Protein content of human iPSC-derived motor neurons from control lines (rows 1–227 of 1822)

Human induced pluripotent stem cells reprogrammed from skin fibroblasts were differentiated for 25 days into spinal lower motor neuron cultures and lysed whole for proteomics. The lines are either from healthy donors or gene-corrected isogenic controls matched to ALS lines carrying C9ORF72, FUS or TARDBP (TDP-43) mutations, and none received extracellular vesicle treatment.

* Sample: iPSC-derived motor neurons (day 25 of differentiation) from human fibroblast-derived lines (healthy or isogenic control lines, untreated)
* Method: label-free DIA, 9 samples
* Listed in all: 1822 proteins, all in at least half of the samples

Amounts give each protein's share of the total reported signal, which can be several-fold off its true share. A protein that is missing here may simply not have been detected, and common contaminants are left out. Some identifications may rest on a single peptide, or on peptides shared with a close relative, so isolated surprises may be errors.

1. ACTB (Actin, cytoplasmic 1) — 83000 ppm, detected in 7 of 9
2. TUBA1B (Tubulin alpha-1B chain) — 30000 ppm, detected in 7 of 9
3. H2BC18 (Histone H2B type 2-F) — 21000 ppm
4. H2AC20 (Histone H2A type 2-C) — 15000 ppm, detected in 7 of 9
5. TUBB4B (Tubulin beta-4B chain) — 14000 ppm
6. TUBB2B (Tubulin beta-2B chain) — 14000 ppm
7. H4C1 (Histone H4) — 13000 ppm
8. TUBB3 (Tubulin beta-3 chain) — 13000 ppm
9. H2BC21 (Histone H2B type 2-E) — 12000 ppm, detected in 6 of 9
10. HSP90AA1 (Heat shock protein HSP 90-alpha) — 11000 ppm
11. ENO1 (Alpha-enolase) — 10000 ppm
12. VIM (Vimentin) — 9900 ppm
13. HSPA8 (Heat shock cognate 71 kDa protein) — 9400 ppm
14. YWHAZ (14-3-3 protein zeta/delta) — 9400 ppm
15. CRABP1 (Cellular retinoic acid-binding protein 1) — 9300 ppm
16. TUBB (Tubulin beta chain) — 9300 ppm
17. H1-3 (Histone H1.3) — 9100 ppm
18. GAPDH (Glyceraldehyde-3-phosphate dehydrogenase) — 9000 ppm
19. HNRNPA2B1 (Heterogeneous nuclear ribonucleoproteins A2/B1) — 8800 ppm
20. EEF1A1 (Elongation factor 1-alpha 1) — 8300 ppm
21. PPIA (Peptidyl-prolyl cis-trans isomerase A) — 7800 ppm
22. HSPD1 (60 kDa heat shock protein, mitochondrial) — 7700 ppm
23. MAP1B (Microtubule-associated protein 1B) — 7600 ppm
24. NEFM (Neurofilament medium polypeptide) — 7600 ppm, detected in 8 of 9
25. CFL1 (Cofilin-1) — 7600 ppm
26. TMSB4X (Thymosin beta-4) — 7600 ppm
27. INA (Alpha-internexin) — 7100 ppm
28. H3-3A (Histone H3.3) — 7100 ppm, detected in 8 of 9
29. CKB (Creatine kinase B-type) — 6800 ppm
30. RBP1 (Retinol-binding protein 1) — 6400 ppm
31. HNRNPK (Heterogeneous nuclear ribonucleoprotein K) — 6200 ppm
32. TPI1 (Triosephosphate isomerase) — 6100 ppm
33. DPYSL2 (Dihydropyrimidinase-related protein 2) — 5900 ppm, detected in 8 of 9
34. H2AZ2 (Histone H2A.V) — 5900 ppm
35. NPM1 (Nucleophosmin) — 5500 ppm
36. STMN1 (Stathmin) — 5500 ppm
37. H1-5 (Histone H1.5) — 5300 ppm
38. UBA1 (Ubiquitin-like modifier-activating enzyme 1) — 4800 ppm
39. HSPA5 (Endoplasmic reticulum chaperone BiP) — 4700 ppm
40. HSP90B1 (Endoplasmin) — 4600 ppm
41. DPYSL3 (Dihydropyrimidinase-related protein 3) — 4600 ppm
42. YWHAE (14-3-3 protein epsilon) — 4400 ppm
43. PDIA3 (Protein disulfide-isomerase A3) — 4300 ppm
44. PGK1 (Phosphoglycerate kinase 1) — 4300 ppm
45. BASP1 (Brain acid soluble protein 1) — 4100 ppm
46. HNRNPD (Heterogeneous nuclear ribonucleoprotein D0) — 4100 ppm
47. ATP5F1A (ATP synthase F(1) complex subunit alpha, mitochondrial) — 4000 ppm
48. UCHL1 (Ubiquitin carboxyl-terminal hydrolase isozyme L1) — 4000 ppm
49. HNRNPU (Heterogeneous nuclear ribonucleoprotein U) — 4000 ppm
50. PKM (Pyruvate kinase PKM) — 3900 ppm
51. CALM3 (Calmodulin-3) — 3900 ppm
52. HSPE1 (10 kDa heat shock protein, mitochondrial) — 3800 ppm
53. YWHAQ (14-3-3 protein theta) — 3700 ppm
54. MAP2 (Microtubule-associated protein 2) — 3700 ppm
55. TUBA1A (Tubulin alpha-1A chain) — 3700 ppm, detected in 8 of 9
56. HSP90AB1 (Heat shock protein HSP 90-beta) — 3700 ppm
57. RPS27A (Ubiquitin-ribosomal protein eS31 fusion protein) — 3600 ppm, detected in 8 of 9
58. LDHB (L-lactate dehydrogenase) — 3600 ppm, detected in 8 of 9
59. PRDX2 (Peroxiredoxin-2) — 3500 ppm
60. MYH10 (Myosin-10) — 3400 ppm
61. PRDX1 (Peroxiredoxin-1) — 3400 ppm
62. HNRNPA1 (Heterogeneous nuclear ribonucleoprotein A1) — 3400 ppm, detected in 8 of 9
63. YWHAG (14-3-3 protein gamma) — 3400 ppm
64. ATP5F1B (ATP synthase F(1) complex subunit beta, mitochondrial) — 3400 ppm
65. LMNB1 (Lamin-B1) — 3300 ppm
66. NCL (Nucleolin) — 3200 ppm
67. DYNC1H1 (Cytoplasmic dynein 1 heavy chain 1) — 3100 ppm
68. CALR (Calreticulin) — 3000 ppm
69. SNCG (Gamma-synuclein) — 3000 ppm
70. NEFL (Neurofilament light polypeptide) — 2900 ppm
71. HNRNPH1 (Heterogeneous nuclear ribonucleoprotein H) — 2800 ppm
72. TUBB2A (Tubulin beta-2A chain) — 2800 ppm
73. VCP (Transitional endoplasmic reticulum ATPase) — 2700 ppm
74. CFAP100 (Cilia- and flagella-associated protein 100) — 2700 ppm, detected in 5 of 9
75. TKT (Transketolase) — 2600 ppm
76. GSTP1 (Glutathione S-transferase P) — 2600 ppm
77. NES (Nestin) — 2600 ppm
78. XRCC6 (X-ray repair cross-complementing protein 6) — 2500 ppm
79. EEF2 (Elongation factor 2) — 2500 ppm
80. HNRNPM (Heterogeneous nuclear ribonucleoprotein M) — 2500 ppm, detected in 8 of 9
81. PEBP1 (Phosphatidylethanolamine-binding protein 1) — 2500 ppm
82. ALDOA (Fructose-bisphosphate aldolase A) — 2400 ppm
83. CANX (Calnexin) — 2300 ppm
84. HMGB1 (High mobility group protein B1) — 2300 ppm, detected in 7 of 9
85. CRMP1 (Dihydropyrimidinase-related protein 1) — 2300 ppm
86. STIP1 (Stress-induced-phosphoprotein 1) — 2300 ppm
87. DPYSL5 (Dihydropyrimidinase-related protein 5) — 2300 ppm
88. MDH2 (Malate dehydrogenase, mitochondrial) — 2200 ppm
89. ENO2 (Gamma-enolase) — 2200 ppm
90. PHGDH (D-3-phosphoglycerate dehydrogenase) — 2200 ppm
91. CLTC (Clathrin heavy chain) — 2100 ppm, detected in 8 of 9
92. SET (Protein SET) — 2100 ppm
93. HSPA9 (Stress-70 protein, mitochondrial) — 2100 ppm
94. HNRNPA3 (Heterogeneous nuclear ribonucleoprotein A3) — 2100 ppm
95. FSCN1 (Fascin) — 2100 ppm
96. IDH1 (Isocitrate dehydrogenase [NADP] cytoplasmic) — 2100 ppm
97. PTMA (Prothymosin alpha) — 2100 ppm, detected in 8 of 9
98. MACROH2A1 (Core histone macro-H2A.1) — 2000 ppm, detected in 8 of 9
99. DBN1 (Drebrin) — 2000 ppm
100. IGF2BP1 (Insulin-like growth factor 2 mRNA-binding protein 1) — 2000 ppm
101. GDI1 (Rab GDP dissociation inhibitor alpha) — 2000 ppm
102. XRCC5 (X-ray repair cross-complementing protein 5) — 1900 ppm
103. TPM4 (Tropomyosin alpha-4 chain) — 1900 ppm
104. COTL1 (Coactosin-like protein) — 1900 ppm
105. SFPQ (Splicing factor, proline- and glutamine-rich) — 1800 ppm
106. TMSB10 (Thymosin beta-10) — 1800 ppm
107. ILF3 (Interleukin enhancer-binding factor 3) — 1800 ppm
108. NME1-NME2 (Nucleoside diphosphate kinase) — 1800 ppm, detected in 8 of 9
109. TRIM28 (Transcription intermediary factor 1-beta) — 1700 ppm
110. HSPA1B (Heat shock 70 kDa protein 1B) — 1700 ppm, detected in 8 of 9
111. FASN (Fatty acid synthase) — 1700 ppm, detected in 8 of 9
112. ACLY (ATP-citrate synthase) — 1600 ppm
113. GANAB (Neutral alpha-glucosidase AB) — 1600 ppm
114. HNRNPL (Heterogeneous nuclear ribonucleoprotein L) — 1600 ppm, detected in 8 of 9
115. PGAM1 (Phosphoglycerate mutase 1) — 1600 ppm
116. PARK7 (Parkinson disease protein 7) — 1600 ppm
117. VDAC1 (Non-selective voltage-gated ion channel VDAC1) — 1600 ppm
118. CCT2 (T-complex protein 1 subunit beta) — 1600 ppm
119. HNRNPC (Heterogeneous nuclear ribonucleoproteins C1/C2) — 1500 ppm, detected in 6 of 9
120. SRSF1 (Serine/arginine-rich-splicing factor 1) — 1500 ppm, detected in 8 of 9
121. CKAP4 (Cytoskeleton-associated protein 4) — 1500 ppm
122. IDH2 (Isocitrate dehydrogenase [NADP], mitochondrial) — 1500 ppm
123. ANP32A (Acidic leucine-rich nuclear phosphoprotein 32 family member A) — 1500 ppm
124. PCBP1 (Poly(rC)-binding protein 1) — 1500 ppm
125. SRSF3 (Serine/arginine-rich splicing factor 3) — 1500 ppm
126. PDIA6 (Protein disulfide-isomerase A6) — 1500 ppm
127. KHSRP (Far upstream element-binding protein 2) — 1500 ppm
128. MARCKS (Myristoylated alanine-rich C-kinase substrate) — 1500 ppm
129. FUBP1 (Far upstream element-binding protein 1) — 1500 ppm
130. RPLP2 (Large ribosomal subunit protein P2) — 1500 ppm
131. GAP43 (Neuromodulin) — 1400 ppm
132. NONO (Non-POU domain-containing octamer-binding protein) — 1400 ppm
133. YWHAB (14-3-3 protein beta/alpha) — 1400 ppm
134. PTMS (Parathymosin) — 1400 ppm, detected in 8 of 9
135. PAFAH1B3 (Platelet-activating factor acetylhydrolase IB subunit alpha1) — 1400 ppm
136. PGD (6-phosphogluconate dehydrogenase, decarboxylating) — 1400 ppm
137. H1-2 (Histone H1.2) — 1400 ppm, detected in 8 of 9
138. RAN (GTP-binding nuclear protein Ran) — 1400 ppm, detected in 8 of 9
139. ANXA2 (Annexin A2) — 1400 ppm, detected in 8 of 9
140. PFN1 (Profilin-1) — 1300 ppm
141. PDIA4 (Protein disulfide-isomerase A4) — 1300 ppm
142. PHB1 (Prohibitin 1) — 1300 ppm
143. RTN4 (Reticulon-4) — 1300 ppm
144. MARCKSL1 (MARCKS-related protein) — 1300 ppm
145. CCT3 (T-complex protein 1 subunit gamma) — 1300 ppm
146. FUS (RNA-binding protein FUS) — 1300 ppm
147. HMGB2 (High mobility group protein B2) — 1300 ppm
148. MIF (Macrophage migration inhibitory factor) — 1300 ppm
149. P4HB (Protein disulfide-isomerase) — 1300 ppm
150. DHX9 (ATP-dependent RNA helicase A) — 1300 ppm
151. DDX39B (Spliceosome RNA helicase DDX39B) — 1200 ppm
152. RPSA (Small ribosomal subunit protein uS2) — 1200 ppm
153. APEX1 (DNA repair nuclease/redox regulator APEX1) — 1200 ppm
154. TAGLN3 (Transgelin-3) — 1200 ppm
155. NASP (Nuclear autoantigenic sperm protein) — 1200 ppm
156. PPP2R1A (Serine/threonine-protein phosphatase 2A 65 kDa regulatory subunit A alpha isoform) — 1200 ppm
157. HNRNPR (Heterogeneous nuclear ribonucleoprotein R) — 1200 ppm
158. CCT6A (T-complex protein 1 subunit zeta) — 1200 ppm
159. CCT8 (T-complex protein 1 subunit theta) — 1200 ppm
160. EEF1G (Elongation factor 1-gamma) — 1200 ppm
161. SSB (Lupus La protein) — 1100 ppm
162. HSPA4 (Heat shock 70 kDa protein 4) — 1100 ppm
163. H1-0 (Histone H1.0) — 1100 ppm
164. HMGB3 (High mobility group protein B3) — 1100 ppm
165. TCP1 (T-complex protein 1 subunit alpha) — 1100 ppm
166. PGRMC1 (Membrane-associated progesterone receptor component 1) — 1100 ppm
167. PRDX6 (Peroxiredoxin-6) — 1100 ppm
168. DPYSL4 (Dihydropyrimidinase-related protein 4) — 1100 ppm
169. KHDRBS1 (KH domain-containing, RNA-binding, signal transduction-associated protein 1) — 1100 ppm
170. VDAC2 (Voltage-dependent anion-selective channel protein 2) — 1100 ppm, detected in 8 of 9
171. ATIC (Bifunctional purine biosynthesis protein ATIC) — 1000 ppm
172. RPL4 (Large ribosomal subunit protein uL4) — 1000 ppm
173. KIF5C (Kinesin heavy chain isoform 5C) — 1000 ppm
174. FLNA (Filamin-A) — 1000 ppm
175. PSMD11 (26S proteasome non-ATPase regulatory subunit 11) — 1000 ppm
176. RCN2 (Reticulocalbin-2) — 1000 ppm
177. SHMT2 (Serine hydroxymethyltransferase, mitochondrial) — 1000 ppm
178. ANXA5 (Annexin A5) — 1000 ppm
179. CCT5 (T-complex protein 1 subunit epsilon) — 1000 ppm, detected in 8 of 9
180. HNRNPAB (Heterogeneous nuclear ribonucleoprotein A/B) — 1000 ppm, detected in 8 of 9
181. ACTN4 (Alpha-actinin-4) — 980 ppm
182. PRKCSH (Glucosidase 2 subunit beta) — 960 ppm, detected in 8 of 9
183. EIF4A1 (Eukaryotic initiation factor 4A-I) — 960 ppm
184. MATR3 (Matrin-3) — 950 ppm, detected in 5 of 9
185. TXN (Thioredoxin) — 950 ppm
186. RBMX (RNA-binding motif protein, X chromosome) — 950 ppm, detected in 8 of 9
187. YWHAH (14-3-3 protein eta) — 940 ppm
188. H2AC21 (Histone H2A type 2-B) — 940 ppm, detected in 8 of 9
189. PARP1 (Poly [ADP-ribose] polymerase 1) — 920 ppm, detected in 8 of 9
190. HYOU1 (Hypoxia up-regulated protein 1) — 920 ppm
191. SOD1 (Superoxide dismutase [Cu-Zn]) — 910 ppm
192. ACTR3 (Actin-related protein 3) — 910 ppm
193. RPS3A (Small ribosomal subunit protein eS1) — 900 ppm, detected in 8 of 9
194. ATP5PD (ATP synthase peripheral stalk subunit d, mitochondrial) — 900 ppm
195. MYL6 (Myosin light polypeptide 6) — 900 ppm, detected in 8 of 9
196. ERH (Enhancer of rudimentary homolog) — 900 ppm
197. TMPO (Lamina-associated polypeptide 2, isoforms beta/gamma) — 890 ppm
198. JPT1 (Jupiter microtubule associated homolog 1) — 870 ppm
199. MSN (Moesin) — 870 ppm, detected in 8 of 9
200. PRKDC (DNA-dependent protein kinase catalytic subunit) — 860 ppm, detected in 8 of 9
201. TUBB4A (Tubulin beta-4A chain) — 860 ppm
202. RPS4X (Small ribosomal subunit protein eS4, X isoform) — 850 ppm
203. EEF1B2 (Elongation factor 1-beta) — 840 ppm
204. HNRNPA0 (Heterogeneous nuclear ribonucleoprotein A0) — 840 ppm
205. HNRNPDL (Heterogeneous nuclear ribonucleoprotein D-like) — 840 ppm
206. PDLIM1 (PDZ and LIM domain protein 1) — 840 ppm
207. DDX5 (Probable ATP-dependent RNA helicase DDX5) — 830 ppm, detected in 7 of 9
208. TPM3 (Tropomyosin alpha-3 chain) — 830 ppm, detected in 8 of 9
209. KPNB1 (Importin subunit beta-1) — 820 ppm
210. HNRNPH3 (Heterogeneous nuclear ribonucleoprotein H3) — 810 ppm
211. HINT1 (Adenosine 5'-monophosphoramidase HINT1) — 800 ppm
212. LDHA (L-lactate dehydrogenase A chain) — 800 ppm
213. MAPRE1 (Microtubule-associated protein RP/EB family member 1) — 800 ppm
214. FABP5 (Fatty acid-binding protein 5) — 790 ppm
215. RAB11B (Ras-related protein Rab-11B) — 790 ppm
216. PPIB (Peptidyl-prolyl cis-trans isomerase B) — 790 ppm
217. PRDX5 (Peroxiredoxin-5, mitochondrial) — 790 ppm
218. ACO2 (Aconitate hydratase, mitochondrial) — 780 ppm, detected in 8 of 9
219. GOT2 (Aspartate aminotransferase, mitochondrial) — 780 ppm
220. CCT4 (T-complex protein 1 subunit delta) — 780 ppm
221. SRSF7 (Serine/arginine-rich splicing factor 7) — 780 ppm
222. ACAT2 (Acetyl-CoA acetyltransferase, cytosolic) — 780 ppm
223. GDI2 (Rab GDP dissociation inhibitor beta) — 780 ppm
224. PPA1 (Inorganic pyrophosphatase) — 770 ppm
225. TUFM (Elongation factor Tu, mitochondrial) — 760 ppm
226. RANBP1 (Ran-specific GTPase-activating protein) — 750 ppm
227. C1QBP (Complement component 1 Q subcomponent-binding protein, mitochondrial) — 740 ppm

Besides cytoskeletal and housekeeping proteins, the most abundant rows include neuronal markers such as beta-III tubulin (TUBB3), neurofilament medium chain, alpha-internexin, stathmin, UCHL1 and BASP1, consistent with a neuronal culture. CRABP1 and RBP1 rank high, plausibly reflecting the retinoic acid used to pattern spinal motor neurons. These cultures are mixed and contain non-neuronal cells alongside motor neurons, as the high vimentin suggests. Values are each protein's share of total measured intensity, not absolute amounts. The replicates are not all separate individuals: each line was differentiated twice, and one healthy line was included in both batches.